# Homo sapiens B2R4D8 (60S ribosomal protein L27)

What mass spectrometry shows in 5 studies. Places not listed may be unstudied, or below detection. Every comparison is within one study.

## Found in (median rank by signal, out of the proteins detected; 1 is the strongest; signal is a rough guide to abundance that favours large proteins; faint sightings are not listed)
hTERT-BJ-5ta fibroblasts | #330 of 2300 (1 study)
liver microtissues | #340 of 1300 (1 study)
coronary artery smooth muscle cells | #680 of 3600 (2 studies, 600 to 770)

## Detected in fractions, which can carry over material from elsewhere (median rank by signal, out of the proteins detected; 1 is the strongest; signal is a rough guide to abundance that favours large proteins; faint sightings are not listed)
RPE-1 cells, cell-derived extracellular matrix | #300 of 1200 (1 study)